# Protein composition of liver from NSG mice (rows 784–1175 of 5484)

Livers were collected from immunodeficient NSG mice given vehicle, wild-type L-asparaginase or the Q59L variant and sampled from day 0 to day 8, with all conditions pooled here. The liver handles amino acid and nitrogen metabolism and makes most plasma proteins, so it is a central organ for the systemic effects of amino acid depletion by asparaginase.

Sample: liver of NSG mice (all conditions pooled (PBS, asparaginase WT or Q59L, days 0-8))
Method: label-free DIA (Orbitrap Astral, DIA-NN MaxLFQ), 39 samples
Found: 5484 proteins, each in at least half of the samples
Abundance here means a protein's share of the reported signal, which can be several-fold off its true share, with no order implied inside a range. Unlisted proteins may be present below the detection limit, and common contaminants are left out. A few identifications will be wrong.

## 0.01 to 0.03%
Abce1, ATP-binding cassette sub-family E member 1
Abcf1, ATP-binding cassette sub-family F member 1
Acad10, Acyl-CoA dehydrogenase family member 10
Acad9, Complex I assembly factor ACAD9, mitochondrial
Acadsb, Short/branched chain specific acyl-CoA dehydrogenase, mitochondrial
Acbd5, Acyl-CoA-binding domain-containing protein 5
Acnat2, Acyl-coenzyme A amino acid N-acyltransferase 2
Acot2, Acyl-coenzyme A thioesterase 2, mitochondrial
Acp6, Lysophosphatidic acid phosphatase type 6
Acsl5, Long-chain-fatty-acid--CoA ligase 5
Actr2, Actin-related protein 2
Acy3, N-acyl-aromatic-L-amino acid amidohydrolase (carboxylate-forming)
Adhfe1, Hydroxyacid-oxoacid transhydrogenase, mitochondrial
Adss2, Adenylosuccinate synthetase isozyme 2
Afg2a, ATPase family gene 2 protein homolog A
Ahsa1, Activator of 90 kDa heat shock protein ATPase homolog 1
Amacr, Alpha-methylacyl-CoA racemase
Amdhd1, Probable imidazolonepropionase
Anp32b, Acidic leucine-rich nuclear phosphoprotein 32 family member B
Aox1, Aldehyde oxidase 1
Aox3, Aldehyde oxidase 3
Ap1m1, AP-1 complex subunit mu-1
Ap2a1, AP-2 complex subunit alpha-1
Ap2a2, AP-2 complex subunit alpha-2
Ap2b1, AP-2 complex subunit beta
Apcs, Serum amyloid P-component
Apeh, Acylamino-acid-releasing enzyme
Apex1, DNA repair nuclease/redox regulator APEX1
Api5, Apoptosis inhibitor 5
Apoh, Beta-2-glycoprotein 1
Aprt, Adenine phosphoribosyltransferase
Arcn1, Coatomer subunit delta
Arfgap2, ADP-ribosylation factor GTPase-activating protein 2
Arl1, ADP-ribosylation factor-like protein 1
Arpc5, Actin-related protein 2/3 complex subunit 5
Arpc5l, Actin-related protein 2/3 complex subunit 5-like protein
Arpp19, cAMP-regulated phosphoprotein 19
Atic, Bifunctional purine biosynthesis protein ATIC
Atp11c, Phospholipid-transporting ATPase 11C
Atp1b1, Sodium/potassium-transporting ATPase subunit beta-1
Atp2a2, Sarcoplasmic/endoplasmic reticulum calcium ATPase 2
Atp6v1e1, V-type proton ATPase subunit E 1
Atp6v1g1, V-type proton ATPase subunit G 1
Baat, Bile acid-CoA:amino acid N-acyltransferase
Bbox1, Gamma-butyrobetaine dioxygenase
Bclaf1, Bcl-2-associated transcription factor 1
Bpnt1, 3'(2'),5'-bisphosphate nucleotidase 1
Cand1, Cullin-associated NEDD8-dissociated protein 1
Cap1, Adenylyl cyclase-associated protein 1
Capza1, F-actin-capping protein subunit alpha-1
Capzb, F-actin-capping protein subunit beta
Cast, Calpastatin
Cbs, Cystathionine beta-synthase
Cbx1, Chromobox protein homolog 1
Cbx3, Chromobox protein homolog 3
Ccdc124, Coiled-coil domain-containing protein 124
Cct4, T-complex protein 1 subunit delta
Cct5, T-complex protein 1 subunit epsilon
Cct7, T-complex protein 1 subunit eta
Cct8, T-complex protein 1 subunit theta
Cdc42, Cell division control protein 42 homolog
Ces1, Liver carboxylesterase 1
Ces2g, Carboxylic ester hydrolase
Cfh, Complement factor H
Cgn, Cingulin
Chchd3, MICOS complex subunit Mic19
Clic1, Chloride intracellular channel protein 1
Clint1, Clathrin interactor 1
Clpp, ATP-dependent Clp protease proteolytic subunit, mitochondrial
Clpx, ATP-dependent clpX-like chaperone, mitochondrial
Cltb, Clathrin light chain B
Cmas, N-acylneuraminate cytidylyltransferase
Cnn3, Calponin-3
Coa7, Cytochrome c oxidase assembly factor 7
Cobll1, Cordon-bleu protein-like 1
Col1a1, Collagen alpha-1(I) chain
Col1a2, Collagen alpha-2(I) chain
Col8a1, Collagen alpha-1(VIII) chain
Copb1, Coatomer subunit beta
Copg1, Coatomer subunit gamma-1
Cops7a, COP9 signalosome complex subunit 7a
Cotl1, Coactosin-like protein
Cp, Ceruloplasmin
Cpne3, Copine-3
Cpq, Carboxypeptidase Q
Cpsf6, Cleavage and polyadenylation specificity factor subunit 6
Cpt1a, Carnitine O-palmitoyltransferase 1, liver isoform
Creg1, Protein CREG1
Crk, Adapter molecule crk
Crkl, Crk-like protein
Csde1, Cold shock domain-containing protein E1
Ctnna1, Catenin alpha-1
Ctnnd1, Catenin delta-1
Cyp2a5, Cytochrome P450 2A5
Cyp2c50, Cytochrome P450 2C50
Cyp2c54, Cytochrome P450 2C54
Cyp2c67, Cytochrome P450, family 2, subfamily c, polypeptide 67
Cyp2c68, Cytochrome P450, family 2, subfamily c, polypeptide 68
Cyp4v2, Cytochrome P450 4V2
Czib, CXXC motif containing zinc binding protein
Dad1, Dolichyl-diphosphooligosaccharide--protein glycosyltransferase subunit DAD1
Dbnl, Drebrin-like protein
Dcps, m7GpppX diphosphatase
Dctn2, Dynactin subunit 2
Ddb1, DNA damage-binding protein 1
Ddx17, Probable ATP-dependent RNA helicase DDX17
Ddx39b, Spliceosome RNA helicase Ddx39b
Ddx5, Probable ATP-dependent RNA helicase DDX5
Dhfr, Dihydrofolate reductase
Dhtkd1, 2-oxoadipate dehydrogenase complex component E1
Dlg1, Disks large homolog 1
Dnaja1, DnaJ homolog subfamily A member 1
Dnpep, Aspartyl aminopeptidase
Dpp3, Dipeptidyl peptidase 3
Dpp4, Dipeptidyl peptidase 4
Dpysl2, Dihydropyrimidinase-related protein 2
Echdc1, Ethylmalonyl-CoA decarboxylase
Ecm1, Extracellular matrix protein 1
Edf1, Endothelial differentiation-related factor 1
Eea1, Early endosome antigen 1
Efhd2, EF-hand domain-containing protein D2
Egfr, Epidermal growth factor receptor
Ehd1, EH domain-containing protein 1
Ehd3, EH domain-containing protein 3
Eif2s3x, Eukaryotic translation initiation factor 2 subunit 3, X-linked
Eif3a, Eukaryotic translation initiation factor 3 subunit A
Eif3c, Eukaryotic translation initiation factor 3 subunit C
Eif3f, Eukaryotic translation initiation factor 3 subunit F
Eif3h, Eukaryotic translation initiation factor 3 subunit H
Eif3i, Eukaryotic translation initiation factor 3 subunit I
Eif3k, Eukaryotic translation initiation factor 3 subunit K
Eif3l, Eukaryotic translation initiation factor 3 subunit L
Eif4e, Eukaryotic translation initiation factor 4E
Eif4g1, Eukaryotic translation initiation factor 4 gamma 1
Elavl1, ELAV-like protein 1
Elob, Elongin-B
Epb41, Protein 4.1
Eps15, Epidermal growth factor receptor substrate 15
Erp44, Endoplasmic reticulum resident protein 44
Esam, Endothelial cell-selective adhesion molecule
F2, Prothrombin
Farsb, Phenylalanine--tRNA ligase beta subunit
Fcgr2, Low affinity immunoglobulin gamma Fc region receptor II
Fetub, Fetuin-B
Fkbp3, Peptidyl-prolyl cis-trans isomerase FKBP3
Fkbp4, Peptidyl-prolyl cis-trans isomerase FKBP4
Flna, Filamin-A
Flnb, Filamin-B
Fmo1, Flavin-containing monooxygenase 1
Fubp1, Far upstream element-binding protein 1
G3bp1, Ras GTPase-activating protein-binding protein 1
Gclm, Glutamate--cysteine ligase regulatory subunit
Gda, Guanine deaminase
Gfer, FAD-linked sulfhydryl oxidase ALR
Gls2, Glutaminase liver isoform, mitochondrial
Gm2a, Ganglioside GM2 activator
Gmppb, Mannose-1-phosphate guanylyltransferase catalytic subunit beta
Gmpr, GMP reductase 1
Gmps, GMP synthase [glutamine-hydrolyzing]
Gne, Bifunctional UDP-N-acetylglucosamine 2-epimerase/N-acetylmannosamine kinase
Gpd2, Glycerol-3-phosphate dehydrogenase, mitochondrial
Gpt2, Alanine aminotransferase 2
Gpx4, Phospholipid hydroperoxide glutathione peroxidase GPX4
Grb2, Growth factor receptor-bound protein 2
Gsdmd, Gasdermin-D
Gspt1, Eukaryotic peptide chain release factor GTP-binding subunit ERF3A
Gsr, Glutathione reductase, mitochondrial
Gss, Glutathione synthetase
Gstm6, Glutathione S-transferase Mu 6
Gstt1, Glutathione S-transferase theta-1
Gstt3, Glutathione S-transferase theta-3
H2-L, H-2 class I histocompatibility antigen, L-D alpha chain
Hacl1, 2-hydroxyacyl-CoA lyase 1
Hagh, Hydroxyacylglutathione hydrolase, mitochondrial
Hao1, 2-Hydroxyacid oxidase 1
Hars1, Histidine--tRNA ligase, cytoplasmic
Hdhd2, Haloacid dehalogenase-like hydrolase domain-containing protein 2
Hmgcs1, Hydroxymethylglutaryl-CoA synthase, cytoplasmic
Hnrnpa0, Heterogeneous nuclear ribonucleoprotein A0
Hp, Haptoglobin
Hsdl2, Hydroxysteroid dehydrogenase-like protein 2
Hspa1b/Hspa1a, Heat shock 70 kDa protein 1B
Hspb1, Heat shock protein beta-1
Hspg2, Basement membrane-specific heparan sulfate proteoglycan core protein
Hsph1, Heat shock protein 105 kDa
Htatip2, Protein HTATIP2
Iah1, Isoamyl acetate-hydrolyzing esterase 1 homolog
Iars1, Isoleucine--tRNA ligase, cytoplasmic
Iars2, Isoleucine--tRNA ligase, mitochondrial
Idh3a, Isocitrate dehydrogenase [NAD] subunit alpha, mitochondrial
Impa1, Inositol monophosphatase 1
Isca2, Iron-sulfur cluster assembly 2 homolog, mitochondrial
Iscu, Iron-sulfur cluster assembly enzyme ISCU
Isg15, Ubiquitin-like protein ISG15
Kgd4, Alpha-ketoglutarate dehydrogenase component 4
Khk, Ketohexokinase
Kif13b, Kinesin family member 13B
Kyat1, Kynurenine--oxoglutarate transaminase 1
Kyat3, Kynurenine--oxoglutarate transaminase 3
Kynu, Kynureninase
L2hgdh, L-2-hydroxyglutarate dehydrogenase, mitochondrial
Lactb, Serine beta-lactamase-like protein LACTB, mitochondrial
Lamtor5, Ragulator complex protein LAMTOR5
Lars1, Leucine--tRNA ligase, cytoplasmic
Ldhd, Probable D-lactate dehydrogenase, mitochondrial
Lgals9, Galectin-9
Lgmn, Legumain
Lima1, LIM domain and actin-binding protein 1
Lipa, Lysosomal acid lipase/cholesteryl ester hydrolase
Lman1, Protein ERGIC-53
Lrp1, Prolow-density lipoprotein receptor-related protein 1
Lrp5, Low-density lipoprotein receptor-related protein 5
Lrpprc, Leucine-rich PPR motif-containing protein, mitochondrial
Lsm3, U6 snRNA-associated Sm-like protein LSm3
Lta4h, Leukotriene A-4 hydrolase
Lum, Lumican
Lzic, Protein LZIC
Man2b1, Lysosomal alpha-mannosidase
Manf, Mesencephalic astrocyte-derived neurotrophic factor
Mavs, Mitochondrial antiviral-signaling protein
Mccc1, Methylcrotonoyl-CoA carboxylase subunit alpha, mitochondrial
Mcee, Methylmalonyl-CoA epimerase, mitochondrial
Mia2, Melanoma inhibitory activity protein 2
Mia3, Transport and Golgi organization protein 1 homolog
Mlycd, Malonyl-CoA decarboxylase, mitochondrial
Mogs, Mannosyl-oligosaccharide glucosidase
Mrpl40, Large ribosomal subunit protein mL40
Mtap, S-methyl-5'-thioadenosine phosphorylase
Mtch2, Mitochondrial carrier homolog 2
Mup2, Major urinary protein 2
Mycbp, c-Myc-binding protein
Myo1d, Unconventional myosin-Id
Nap1l1, Nucleosome assembly protein 1-like 1
Nap1l4, Nucleosome assembly protein 1-like 4
Napa, Alpha-soluble NSF attachment protein
Ndufa5, NADH dehydrogenase [ubiquinone] 1 alpha subcomplex subunit 5
Ndufa6, NADH dehydrogenase [ubiquinone] 1 alpha subcomplex subunit 6
Ndufa7, NADH dehydrogenase [ubiquinone] 1 alpha subcomplex subunit 7
Ndufb4, NADH dehydrogenase [ubiquinone] 1 beta subcomplex subunit 4
Ndufc2, NADH dehydrogenase [ubiquinone] 1 subunit C2
Ndufv1, NADH dehydrogenase [ubiquinone] flavoprotein 1, mitochondrial
Nfib, Nuclear factor 1 B-type
Nfs1, Cysteine desulfurase
Nipsnap3b, Protein NipSnap homolog 3B
Nono, Non-POU domain-containing octamer-binding protein
Nqo2, Ribosyldihydronicotinamide dehydrogenase [quinone]
Nt5c, 5'(3')-deoxyribonucleotidase, cytosolic type
Nudcd2, NudC domain-containing protein 2
Nudt19, Acyl-coenzyme A diphosphatase NUDT19
Ola1, Obg-like ATPase 1
Oplah, 5-oxoprolinase
Os9, Protein OS-9
Otub1, Ubiquitin thioesterase OTUB1
Pabpn1, Polyadenylate-binding protein 2
Pacsin2, Protein kinase C and casein kinase substrate in neurons protein 2
Pafah1b2, Platelet-activating factor acetylhydrolase IB subunit alpha2
Papss2, Bifunctional 3'-phosphoadenosine 5'-phosphosulfate synthase 2
Park7, Parkinson disease protein 7 homolog
Pck1, Phosphoenolpyruvate carboxykinase, cytosolic [GTP]
Pdap1, 28 kDa heat- and acid-stable phosphoprotein
Pdcd5, Programmed cell death protein 5
Pdhx, Pyruvate dehydrogenase protein X component, mitochondrial
Pea15, Astrocytic phosphoprotein PEA-15
Pex19, Peroxisomal biogenesis factor 19
Pfdn2, Prefoldin subunit 2
Pgp, Glycerol-3-phosphate phosphatase
Plec, Plectin
Plg, Plasminogen
Plpbp, Pyridoxal phosphate homeostasis protein
Pmm2, Phosphomannomutase 2
Pmpcb, Mitochondrial-processing peptidase subunit beta
Pon3, Serum paraoxonase/lactonase 3
Ppa2, Inorganic pyrophosphatase 2, mitochondrial
Ppid, Peptidyl-prolyl cis-trans isomerase D
Ppm1b, Protein phosphatase 1B
Ppp1ca, Serine/threonine-protein phosphatase PP1-alpha catalytic subunit
Ppp2r1a, Serine/threonine-protein phosphatase 2A 65 kDa regulatory subunit A alpha isoform
Prpf19, Pre-mRNA-processing factor 19
Prxl2a, Peroxiredoxin-like 2A
Psip1, PC4 and SFRS1-interacting protein
Psma2, Proteasome subunit alpha type-2
Psmb2, Proteasome subunit beta type-2
Psmb3, Proteasome subunit beta type-3
Psmb8, Proteasome subunit beta type-8
Psmc1, 26S proteasome regulatory subunit 4
Psmd1, 26S proteasome non-ATPase regulatory subunit 1
Psmd12, 26S proteasome non-ATPase regulatory subunit 12
Psmd13, 26S proteasome non-ATPase regulatory subunit 13
Psmd14, 26S proteasome non-ATPase regulatory subunit 14
Psmd2, 26S proteasome non-ATPase regulatory subunit 2
Psmd3, 26S proteasome non-ATPase regulatory subunit 3
Psmd4, 26S proteasome non-ATPase regulatory subunit 4
Psmd7, 26S proteasome non-ATPase regulatory subunit 7
Ptgr3, Prostaglandin reductase-3
Pura, Transcriptional activator protein Pur-alpha
Q5EBG8, Uncharacterized protein C1orf50 homolog
Rab5a, Ras-related protein Rab-5A
Rab5c, Ras-related protein Rab-5C
Rab7a, Ras-related protein Rab-7a
Rabif, Guanine nucleotide exchange factor MSS4
Rbm3, RNA-binding protein 3
Rbms1, RNA-binding motif, single-stranded-interacting protein 1
Rdh11, Retinol dehydrogenase 11
Rmdn1, Regulator of microtubule dynamics protein 1
Rmdn3, Regulator of microtubule dynamics protein 3
Rpl24, Large ribosomal subunit protein eL24
Rpl31, Large ribosomal subunit protein eL31
Rpl32, Large ribosomal subunit protein eL32
Rpl34, Large ribosomal subunit protein eL34
Rps11, Small ribosomal subunit protein uS17
Rps20, Small ribosomal subunit protein uS10
Rps27l, Small ribosomal subunit protein eS27-like
Rtl1, Retrotransposon-like protein 1
Ruvbl1, RuvB-like 1
S100a10, Protein S100-A10
Sacm1l, Phosphatidylinositol-3-phosphatase SAC1
Sacs, Sacsin
Sarnp, SAP domain-containing ribonucleoprotein
Scly, Selenocysteine lyase
Sdr39u1, Epimerase family protein SDR39U1
Sds, L-serine dehydratase/L-threonine deaminase
Sec22b, Vesicle-trafficking protein SEC22b
Sec23a, Protein transport protein Sec23A
Sec61a1, Protein transport protein Sec61 subunit alpha isoform 1
Sec61b, Protein transport protein Sec61 subunit beta
Sephs2, Selenide, water dikinase 2
Septin11, Septin-11
Septin9, Septin-9
Serpina1d, Alpha-1-antitrypsin 1-4
Serpinc1, Antithrombin-III
Sf3b2, Splicing factor 3B subunit 2
Sfxn1, Sideroflexin-1
Sgta, Small glutamine-rich tetratricopeptide repeat-containing protein alpha
Sh3bgrl2, SH3 domain-binding glutamic acid-rich-like protein 2
Shpk, Sedoheptulokinase
Skp1, S-phase kinase-associated protein 1
Slc25a15, Mitochondrial ornithine transporter 1
Slc25a22, Mitochondrial glutamate carrier 1
Slc27a5, Long-chain fatty acid transport protein 5
Slc38a3, Sodium-coupled neutral amino acid transporter 3
Smpd2, Sphingomyelin phosphodiesterase 2
Snrpd2, Small nuclear ribonucleoprotein Sm D2
Snrpd3, Small nuclear ribonucleoprotein Sm D3
Son, Protein SON
Spcs3, Signal peptidase complex subunit 3
Spryd4, SPRY domain-containing protein 4
Spta1, Spectrin alpha chain, erythrocytic 1
Sptbn1, Spectrin beta chain, non-erythrocytic 1
Sqor, Sulfide:quinone oxidoreductase, mitochondrial
Sri, Sorcin
Srsf4, Serine/arginine-rich splicing factor 4
Stard5, StAR-related lipid transfer protein 5
Stat5a, Signal transducer and activator of transcription 5A
Stbd1, Starch-binding domain-containing protein 1
Stoml2, Stomatin-like protein 2, mitochondrial
Stt3a, Dolichyl-diphosphooligosaccharide--protein glycosyltransferase subunit STT3A
Sub1, Activated RNA polymerase II transcriptional coactivator p15
Sumo2, Small ubiquitin-related modifier 2
Tagln2, Transgelin-2
Tardbp, TAR DNA-binding protein 43
Tcea1, Transcription elongation factor A protein 1
Thrap3, Thyroid hormone receptor-associated protein 3
Timm13, Mitochondrial import inner membrane translocase subunit Tim13
Tjp1, Tight junction protein 1
Tln1, Talin-1
Tmod3, Tropomodulin-3
Tnks1bp1, 182 kDa tankyrase-1-binding protein
Tpd52l2, Tumor protein D54
Tpp2, Tripeptidyl-peptidase 2
Ttc38, Tetratricopeptide repeat protein 38
Ttc39c, Tetratricopeptide repeat protein 39C
Ttn, Titin
Tubb2a, Tubulin beta-2A chain
Twf1, Twinfilin-1
Txnrd1, Thioredoxin reductase 1, cytoplasmic
Ube2k, Ubiquitin-conjugating enzyme E2 K
Ubqln1, Ubiquilin-1
Uggt1, UDP-glucose:glycoprotein glucosyltransferase 1
Ugt2b34, UDP-glucuronosyltransferase
Umps, Uridine 5'-monophosphate synthase
Upf1, Regulator of nonsense transcripts 1
Uqcrq, Cytochrome b-c1 complex subunit 8
Urad, 2-oxo-4-hydroxy-4-carboxy-5-ureidoimidazoline decarboxylase
Vapa, Vesicle-associated membrane protein-associated protein A
Vps26a, Vacuolar protein sorting-associated protein 26A
Vps4b, Vacuolar protein sorting-associated protein 4B
Vwa8, von Willebrand factor A domain-containing protein 8
Washc5, WASH complex subunit 5
Xdh, Xanthine dehydrogenase/oxidase
Xylb, Xylulose kinase
Ywhah, 14-3-3 protein eta
Ywhaq, 14-3-3 protein theta